Title: CA1 (Carbonic anhydrase) in Sus scrofa

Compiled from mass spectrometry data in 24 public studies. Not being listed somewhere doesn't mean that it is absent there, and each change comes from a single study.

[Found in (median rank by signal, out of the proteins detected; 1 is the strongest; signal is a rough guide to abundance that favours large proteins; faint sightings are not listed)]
• cecum | #34 of 3500 (1 study)
• lung | #65 of 6100 (1 study)
• proximal colon | #70 of 3500 (1 study)
• lung | #120 of 2800 (2 studies, 36 to 200)
• endometrium | #210 of 5100 (1 study)
• peripheral blood mononuclear cells | #160 of 2800 (1 study)
• lung upper lobe | #200 of 2900 (1 study)
• right atrium | #270 of 5200 (1 study)
• distal colon | #220 of 3200 (1 study)
• lung lower lobe | #250 of 3200 (1 study)
• pituitary gland | #480 of 6400 (1 study)
• blood plasma | #270 of 1000 (1 study)
• left ventricle | #600 of 5000 (1 study)
• right ventricle | #620 of 5000 (1 study)
• ileum | #560 of 3300 (1 study)
• left atrium | #760 of 5200 (1 study)
• vocal fold | #460 of 1600 (1 study)
• cerebrospinal fluid | #330 of 740 (1 study)
• glomerulus | #490 of 1400 (1 study)
• liver | #670 of 1900 (1 study)
• skeletal muscle | #860 of 3000 (1 study)
• fermented sausage (Sus scrofa with Lactococcus lactis) | #710 of 1900 (1 study)
• heart left ventricle | #960 of 2400 (2 studies, 710 to 1200)
• heart | #810 of 1400 (1 study)
• stomach pylorus | #1200 of 3000 (1 study)
• heart | #1100 of 2400 (1 study)
• duodenum | #1400 of 3500 (1 study)
• breast | #1100 of 2200 (1 study)
• kidney | #2000 of 3300 (1 study)
• pancreas | #4300 of 6900 (1 study)

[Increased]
• backfat of Ningxiang barrow pigs; 240 days vs 60 days of age: 2.5× (n=3)
• backfat of Ningxiang barrow pigs; 360 days vs 60 days of age: 2.5× (n=3)

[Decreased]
• skeletal muscle (tibialis cranialis) of 3.5-month-old pigs; Duchenne muscular dystrophy model (DMD exon 52 deletion) vs wild type: 2.7× (n=3)
• decellularized extracellular matrix from pig vocal fold vs native vocal fold tissue of pig; decellularized vs native tissue: quantified only in Native vocal fold (n=6)

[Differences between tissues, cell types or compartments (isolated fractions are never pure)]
• gastrointestinal mucus of adult pig; jejunum vs proximal colon: 1.9× lower (n=3)